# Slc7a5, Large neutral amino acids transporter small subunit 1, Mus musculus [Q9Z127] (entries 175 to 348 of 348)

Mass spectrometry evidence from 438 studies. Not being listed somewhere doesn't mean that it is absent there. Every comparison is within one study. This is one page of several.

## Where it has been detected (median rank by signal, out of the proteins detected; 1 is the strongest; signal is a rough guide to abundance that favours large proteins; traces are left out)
• midbrain [no. 3300 of 5100 (1 study)]
• skin fibroblasts [no. 3400 of 5400 (1 study)]
• spinal cord stem cell cultures [no. 3300 of 4900 (1 study)]
• epididymal white adipose tissue [no. 3600 of 5900 (2 studies, 2100 to 5100)]
• kidney [no. 4300 of 8200 (3 studies, 4100 to 6800)]
• γδT17 cells [no. 3700 of 6100 (1 study)]
• pericytes [no. 3400 of 5000 (1 study)]
• gonadal adipose tissue [no. 3900 of 6400 (1 study)]
• intestine [no. 4400 of 7800 (2 studies, 4000 to 4700)]
• small intestine [no. 3600 of 5200 (1 study)]
• ML-1 cells [no. 4200 of 7000 (1 study)]
• cardiac outflow tract [no. 4000 of 6200 (1 study)]
• skeletal muscle [no. 4500 of 7500 (2 studies, 3000 to 6000)]
• N9 microglia [no. 4100 of 6300 (1 study)]
• AML cells [no. 3900 of 5600 (1 study)]
• splenic red pulp macrophages [no. 4300 of 6400 (1 study)]
• kidney tubules [no. 4300 of 6600 (1 study)]
• pluripotent stem cells [no. 4600 of 7000 (1 study)]
• liver [no. 5400 of 8600 (5 studies, 2500 to 6400)]

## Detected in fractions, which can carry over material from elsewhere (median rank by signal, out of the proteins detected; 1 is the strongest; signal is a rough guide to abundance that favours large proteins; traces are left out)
• M1 myeloid leukemia cells, cell surface [no. 11 of 800 (1 study)]
• E0771 LM2 cells, plasma membrane [no. 28 of 3300 (1 study)]
• T-cell blasts, exosomes [no. 93 of 3100 (1 study)]
• brain microvessels, microvascular fragments [no. 200 of 9100 (1 study)]
• induced regulatory T cells, cell surface [no. 110 of 2400 (1 study)]
• T-cell blasts, T-cell immunological synaptosomes [no. 150 of 3300 (1 study)]
• testis, extracellular vesicles [no. 72 of 500 (1 study)]
• B16-F1R2 cells, extracellular vesicles [no. 140 of 1500 (1 study)]
• embryonic stem cells, cell surface [no. 130 of 1000 (1 study)]
• GT1-7 cells, light organelle pellet [no. 240 of 3500 (1 study)]
• pancreatic cancer cells, cell surface [no. 99 of 590 (1 study)]
• GT1-7 cells, mitochondria [no. 250 of 3400 (1 study)]
• embryonic stem cells, acid-extracted histones [no. 73 of 260 (1 study)]
• B16-F10 cells, extracellular vesicles [no. 180 of 1500 (1 study)]
• B16-F1 cells, extracellular vesicles [no. 180 of 1500 (1 study)]
• 4T1 cells, microvesicles [no. 130 of 460 (1 study)]
• 4T1 cells, big extracellular vesicles [no. 170 of 620 (1 study)]
• TKE2 cells, extracellular vesicles [no. 250 of 1200 (1 study)]
• cultured cancer cell lines, extracellular vesicles [no. 270 of 1400 (1 study)]
• hepatic stellate cells, membranes [no. 480 of 3900 (1 study)]
• hepatic stellate cells, cytosol [no. 590 of 3100 (1 study)]
• brown adipocytes, mitochondria [no. 650 of 3200 (1 study)]
• bone marrow, membranes [no. 1100 of 8500 (1 study)]
• cancer-associated fibroblasts, culture medium [no. 740 of 3400 (1 study)]
• cerebral cortex, synaptosomes [no. 1300 of 8100 (1 study)]
• hippocampus, synaptosomes [no. 1200 of 6600 (2 studies)]
• cortical neuron neurites, neurites [no. 990 of 4500 (1 study)]
• retina, membranes [no. 1200 of 4200 (1 study)]
• cortical neuron soma, soma [no. 1500 of 5800 (1 study)]
• small intestinal epithelial cells, membranes [no. 1600 of 6400 (1 study)]
• mesothelial cells, membranes [no. 1700 of 6000 (1 study)]
• cerebral cortex, cytosol [no. 2200 of 8200 (1 study)]
• hippocampus, cytosol [no. 2300 of 7800 (1 study)]

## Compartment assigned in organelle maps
• plasma membrane [cortical neurons, primary neurons, E14TG2a cells]

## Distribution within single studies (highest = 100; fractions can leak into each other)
• brain 100, liver 20, kidney 15
• BV-2 cells 100, microglia 49, cultured microglia 44
• brain 100, liver 22, kidney 19
• brain 100, spleen 61, bone marrow 44, stomach 27, down to kidney 4
• dorsal spinal cord 100, sciatic nerve 46, dorsal root ganglion 40, paw skin 22
• fractions of neural stem cells: nucleus 100, whole 53, cytosol 28
• fractions of 4T1 cells: motile vesicles 100, 2800 g pellet 72, large extracellular vesicles 57, blebbisomes 55, down to small extracellular vesicles 35

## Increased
• aortic arch of 10-week-old mice (formalin-fixed, paraffin-embedded); LmnaG609G/G609G progeria (Mmp13+/+) vs wild type: 1.7x (n=5)
• primary B cells from mouse lymph nodes, activated in culture; LPS + IL-4 stimulation vs naive: 22x (n=3)
• primary B cells from mouse lymph nodes; MYCi361 vs untreated, both activated: 1.5x (n=3)
• primary B cells from mouse lymph nodes; activated vs naive: 20x (n=3)
• CD19+ B cells sorted from lymph nodes of adult C57BL/6 mice; LPS and IL-4 (24 h) vs naive: 15x (n=3)
• splenic CD23+ B cells from mice, purified and stimulated in vitro; TLR9 ligand added vs none, in wild-type B cells stimulated with anti-IgM and anti-CD40: 1.8x (n=4)
• splenic CD23+ B cells from mice, purified and stimulated in vitro; TLR9 ligand added vs none, in Rock1 knockout B cells stimulated with anti-IgM and anti-CD40: 1.7x (n=4)
• B cells purified from lymph nodes of adult C57BL/6 mice; anti-CD40 (40 h) vs naive: 7.5x (n=3)
• B cells purified from lymph nodes of adult C57BL/6 mice; anti-CD40 + IL-4 (40 h) vs naive: 10x (n=3)
• B cells purified from lymph nodes of adult C57BL/6 mice; anti-IgM (40 h) vs naive: 12x (n=3)
• B cells purified from lymph nodes of adult C57BL/6 mice; anti-IgM + anti-CD40 (40 h) vs naive: 14x (n=3); this study has 2 more such comparisons
• sorted CD45-intermediate B220-intermediate IgM-negative pro- and pre-B cell precursors from bone marrow of mice; leukemia with homozygous mutant IL7R vs control pro/pre-B cells: 1.6x (n=3)
• brain of adult male C57BL/6 mice; repetitive mild closed head injury with vehicle vs naive uninjured: 1.9x (n=4)
• C2C12 mouse myotubes; sorafenib vs DMSO: 2.1x (n=3)
• naive CD4 T cells sorted from lymph nodes of mice; 24 h anti-CD3/CD28 activation vs resting, wild type: 9.4x (n=3)
• CD8 T cells from spleen of mice; Ant2 knockout vs wild type: 1.7x (n=5)
• CD8+ T cells from wild-type mice; CD3/CD28 stimulation for 48 h vs not stimulated, Foxk1 knockout: 7.3x (n=4)
• EpCAM+ colonic epithelial cells sorted from distal colon of C57BL/6 mice; wild-type C. rodentium-attached cells (6 dpi) vs uninfected: 2.2x (n=3)
• EpCAM+ colonic epithelial cells sorted from distal colon of C57BL/6 mice; CRM12 C. rodentium-attached cells (6 dpi) vs uninfected: 2.3x (n=3)
• astrocytes cultured from postnatal cerebral cortex of C57BL/6J mice; EGF + bFGF vs bFGF alone (10-day culture): 4.1x (n=4)
• in vitro activated cytotoxic T lymphocytes from mouse, maintained in IL-2; Usp30 knockout vs wild type, IL-2 maintained: 1.7x (n=4)
• mouse embryonic fibroblasts and early iPSC colonies during reprogramming with Yamanaka factors; day 3 vs day 0 of reprogramming, wild-type: 1.7x (n=3)
• mouse embryonic fibroblasts and early iPSC colonies during reprogramming with Yamanaka factors; day 3 vs day 0 of reprogramming, CYLD-deficient: 1.9x (n=3)
• mouse embryonic stem cells (E14TG2a) differentiated towards epiblast-like cells; 72 h of epiblast-like cell induction vs untreated: 2x (n=4)
• mouse E14Tg2a embryonic stem cells; epiblast-like stem cells (72 h) vs 2iL ground state: 2x (n=3)
• mouse E14Tg2a embryonic stem cells; 2iL to serum/LIF for 1 day vs 2iL: 1.7x (n=3)
• mouse E14Tg2a embryonic stem cells; 2iL to serum/LIF for 3 days vs 2iL: 1.8x (n=3)
• mouse E14Tg2a embryonic stem cells; CHIR99021 only (PD0325901 withdrawn) for 3 days vs 2iL: 1.8x (n=3)
• mouse EPP2 pancreatic cancer cells with doxycycline-induced Cas9; Elp3 knockout vs control, both DMSO: 1.7x (n=5)
• mouse EPP2 pancreatic cancer cells with doxycycline-induced Cas9; Ctu1 knockout vs control, both with 50 nM rapamycin: 1.7x (n=5)
• mouse EPP2 pancreatic cancer cells with doxycycline-induced Cas9; Elp3 knockout vs control, both with 50 nM rapamycin: 2.1x (n=5)
• gastrocnemius muscle of adult male mice; muscle-specific Taz knockout vs wild type, both on high-fat control diet: 5.8x (n=5)
• gastrocnemius muscle of adult male mice; muscle-specific Taz knockout vs wild type, both on high-fat diet with fish oil: 4.5x (n=4)
• gastrocnemius muscle of adult male mice; COX10 knockout vs wild type: quantified only in COX10 knockout (n=3)
• mouse H2.35 liver epithelial cells; remdesivir plus ivermectin vs 0.3 µM remdesivir alone, both infected: 2.2x (n=3)
• heart tissue of mice; Barth syndrome model vs wild type, both given solvent: quantified only in Barth model (n=3)
• left ventricular heart tissue of mice with cardiomyocyte-selective Rhot1/2 deletion or controls; cardiomyocyte Rhot1/2 knockout vs control, at 1 day of age: 2.4x (n=6)
• left ventricular heart tissue of mice with cardiomyocyte-selective Rhot1/2 deletion or controls; cardiomyocyte Rhot1/2 knockout vs control, at 4 weeks of age: 1.8x (n=6)
• primary hepatocytes isolated from mouse liver, cultured; Lrrc58 siRNA A vs scramble siRNA: 1.5x (n=5)
• immortalized mouse macrophages (wild type); LPS (24 h) vs untreated: 2x (n=3)
• immortalized mouse macrophages with CRISPR MARCKS knockout; LPS (24 h) vs untreated, in MARCKS knockout cells: 1.9x (n=3)
• intestinal crypts from 100-day-old Apc+/Min mice; Stard7 intestinal epithelial knockout vs Stard7 floxed control, in Apc+/Min mice: 2.1x (n=5)
• extracellular vesicles from J774 mouse macrophage cultures; Coxiella burnetii infection vs uninfected: 1.7x
• Slc33a1 knockout KPK mouse lung cancer cells; Slc33a1 knockout with empty vector vs Slc33a1 cDNA add-back: 1.9x (n=3)
• liver of mice; liver-specific Lonp1 knockout vs wild type: quantified only in Lonp1 knockout (n=3)
• lung tissue of mice; bleomycin-induced fibrosis at day 28 vs healthy day 0: 1.8x (n=4)
• cultured primary mouse mast cells; IL-4 and IL-33 vs untreated: 1.6x (n=4)
• cultured primary mouse mast cells; IgE, IL-4 and IL-33 vs untreated: 1.6x (n=4)
• matrix vesicles isolated from extracellular matrix of MC3T3-E1 mouse osteoblast cultures; day 21 vs day 7 of osteogenic differentiation: 1.8x (n=3)
• mouse NIH-3T3 fibroblasts; valinomycin vs vehicle: 2.1x (n=3)
• oocytes isolated from mouse ovaries; postnatal day 15 vs day 10: 2.4x (n=6)
• phagosomes isolated from RAW264.7 mouse macrophages; IFN-γ activation vs resting: 2x (n=3)
• microvesicles isolated from culture medium of mouse RAW 264.7 macrophages; Mycobacterium abscessus infection vs uninfected: 1.8x (n=3)
• sorted blood reticulocytes of mice; Maea conditional knockout (Vav1-Cre) vs wild type: 1.6x (n=2)
• sciatic nerve of C57BL/6J mice; 14-week-old vs 4-week-old females: 1.7x (n=3)
• synaptic membrane fraction from striatum of mice; glutamatergic neuron-specific Fbxo7 knockout vs wild type: 1.5x (n=3)
• murine T cells; hypoxia vs normoxia, wild type: 2.5x (n=4)
• ventricular septum of male C57BL/6J mice; old (20 months) vs young (3 months): quantified only in SepV old (n=5)

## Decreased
• primary B cells from mouse lymph nodes, activated in culture; rapamycin vs no rapamycin, both with anti-IgM + anti-CD40 + IL-4: 1.6x (n=3)
• single pre-implantation mouse embryos; mTOR inhibitor (5 days) vs normal E4.5: 1.8x (n=4)
• single pre-implantation mouse embryos; CPT1 inhibitor vs none, both under mTOR inhibitor for 5 days: 2.3x (n=4)
• tibial bone marrow of adult male C57BL/6JCrl mice; adenine-induced chronic kidney disease vs control diet, both vehicle-treated: 1.5x (n=5)
• cytoplasmic fraction of bone marrow cells from INR leukemic mice co-cultured with bone marrow endothelial cells; Compound 27 Elovl1 inhibitor (5 days) vs vehicle: 1.5x (n=3)
• membrane fraction of bone marrow cells from INR leukemic mice co-cultured with bone marrow endothelial cells; Compound 27 Elovl1 inhibitor (7 days) vs vehicle: 2.2x (n=3)
• CD8 T cells sorted from lymph nodes of P14 TCR-transgenic mice after in vitro peptide stimulation; PD184352 (2 uM) vs no inhibitor, both GP33-stimulated for 24 h: 2.4x (n=3)
• EpCAM+ colonic epithelial cells sorted from distal colon of C57BL/6 mice; C. rodentium-attached vs non-attached cells, wild-type infection at 6 dpi: 1.8x (n=3)
• EpCAM+ colonic epithelial cells sorted from distal colon of C57BL/6 mice; C. rodentium-attached vs non-attached cells, CRM12 infection at 6 dpi: 1.4x (n=3)
• mouse EPP2 pancreatic cancer cells with doxycycline-induced Cas9; 50 nM rapamycin (40 h) vs DMSO in control cells: 1.8x (n=5)
• mouse EPP2 pancreatic cancer cells with doxycycline-induced Cas9; 50 nM rapamycin (40 h) vs DMSO in Elp3 knockout cells: 1.5x (n=5)
• mouse embryonic stem cell-derived gastruloids; 72 h vs 0 h: 1.7x (n=3)
• mouse embryonic stem cell-derived gastruloids; 96 h vs 0 h: 1.6x (n=3)
• mouse embryonic stem cell-derived gastruloids; 120 h vs 0 h: 2.4x (n=3)
• neutrophils differentiated from mouse Hoxb8 cells for 4 days vs mouse Hoxb8 cell-derived progenitors, before differentiation; day 4 neutrophils vs day 0 progenitors, control cells: 2.4x (n=3)
• immortalized bone-marrow-derived macrophages from mice; Pam3CSK4 priming then transfected Kdo2-lipid A vs untreated: 1.6x (n=3)
• mini-gut organoids grown from mouse Lgr5+ intestinal stem cells in Matrigel; differentiated enterocyte-like state (Wnt inhibition with IWP-2) vs crypt-like state (Wnt stimulation with CHIR99021): 6.4x (n=3)
• mini-gut organoids grown in Matrigel from mouse Lgr5+ intestinal stem cells; differentiated (Wnt inhibition, IWP-2) vs crypt-like (Wnt stimulation, CHIR99021): 6.9x (n=3)
• kidney of C57BL/6J mice; 4 weeks vs 1 week of age: 1.9x (n=10)
• quiescent primary lung fibroblasts from mice, grown to confluence in culture; 450 mOsm/l medium vs 350 mOsm/l control, both at 37 °C: 1.7x (n=2)
• cultured primary mouse mast cells; IgE and IL-33 vs untreated: 1.7x (n=4)
• mouse MBEC4 brain microvascular endothelial cells; GCN2iB vs DMSO, in normal arginine medium: 1.7x (n=3)
• mouse MBEC4 brain microvascular endothelial cells; GCN2iB vs DMSO, in low arginine medium: 1.8x (n=3)
• oocyte-like cells (mini-oocytes) induced in culture from mouse embryonic stem cells vs fully grown oocytes collected from ovaries of mice; 4F mini-oocytes (day 21) vs in vivo fully grown oocytes: 2.8x (n=3)
• oocyte-like cells (mini-oocytes) induced in culture from mouse embryonic stem cells vs fully grown oocytes collected from ovaries of mice; 8F mini-oocytes (day 21) vs in vivo fully grown oocytes: 3.1x (n=3)
• spleen of C57BL/6J mice; 4 weeks vs 1 week of age: 2x (n=10)
• spleen of C57BL/6J mice; 8 weeks vs 4 weeks of age: 1.6x (n=10)
• subcutaneous white adipose tissue of male C57BL/6J mice; cold (5 °C) vs thermoneutral (30 °C), 3 weeks: 1.5x (n=5)

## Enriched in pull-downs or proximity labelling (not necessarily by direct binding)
• streptavidin pull-downs of biotinylated proteins from isolated cortical blood vessels of adult mice with astrocyte-specific AAV expression; astrocyte TurboID endfoot pull-down vs tdTomato control pull-down, both LPS-injected: quantified only in TurboID LPS (n=3)
• streptavidin pull-downs of biotin-tagged proteins from OT-1 CD8+ T cells on DNA tension probe surfaces presenting pMHC N4; lock-HRP conjugate vs unlinked lock and HRP mixture, on pMHC N4 probes: 4.5x (n=3)
• phagosome lumen proximity-labeling pull-downs from immortalized mouse bone marrow-derived macrophages; HRP-coated E. coli phagosome labeling vs unlabeled E. coli control: quantified only in HRP E. coli (n=3)
• acyl-biotin exchange pull-downs from immortalized mouse bone marrow-derived macrophages; hydroxylamine-treated vs no-hydroxylamine control, untreated cells: 3.7x (n=3)
• acyl-biotin exchange pull-downs from immortalized mouse bone marrow-derived macrophages; hydroxylamine-treated vs no-hydroxylamine control, LPS-stimulated cells: quantified only in LPS HA+ (n=3)

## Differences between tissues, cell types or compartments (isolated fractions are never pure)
• Mus musculus 4T1 cells; big EVs vs small EVs: 2.3x higher (n=3)
• extracellular vesicles from mouse 4T1 breast cancer cells; MoVes vs small EVs: 3.2x higher (n=3)
• Mus musculus; brain capillary fraction vs whole brain lysate: 6.2x higher (n=4)
• Mus musculus; isolated brain endothelial cells vs full brain tissue: 6.8x higher (n=4)
• Mus musculus; GFP-positive interneurons vs GFP-negative cells, both from sham mice: 4.1x lower (n=6)
• Mus musculus; GFP-positive interneurons vs GFP-negative cells, both sham: 5.8x lower (n=6)
• Mus musculus; dorsal spinal cord vs dorsal root ganglia: 2.6x higher (n=6)
• FACS-sorted cells from mouse embryonic stem cell-derived gastruloids; BFP-positive vs reporter-negative cells: 1.6x lower (n=3)
• FACS-sorted cells from mouse embryonic stem cell-derived gastruloids; RFP-positive vs reporter-negative cells: 1.8x lower (n=3)
• Mus musculus; villi vs crypts, both pair-fed: 2.3x lower (n=7)
• Mus musculus; kidney vs brain: 6.8x lower (n=2)
• Mus musculus; kidney vs brain: 5.3x lower (n=2)
• Mus musculus; Lgr5-high cells vs Lgr5-low cells: 1.6x higher (n=12)
• Mus musculus; liver vs brain: 5x lower (n=2)
• Mus musculus; liver vs brain: 4.6x lower (n=2)
• mouse neural stem cells; nucleus vs whole cell input: 1.8x higher (n=4)
• mouse neural stem cells; nucleus vs cytosol: 3.3x higher (n=4)
• Mus musculus; sorted mast cells vs total peritoneal exudate cells: 16x higher (n=6)
• Mus musculus T-cell blasts; TIS vs parental cell lysate: 43x higher (n=3)
• Mus musculus T-cell blasts; exosomes vs parental cell lysate: 100x higher (n=3)
• Mus musculus T-cell blasts; TIS vs parental cell lysate: 77x higher (n=3)
• Mus musculus T-cell blasts; exosomes vs parental cell lysate: 35x higher (n=3)
• Mus musculus T-cell blasts; CD8+ vs CD4+ T-cell blast lysate: 1.7x higher (n=3)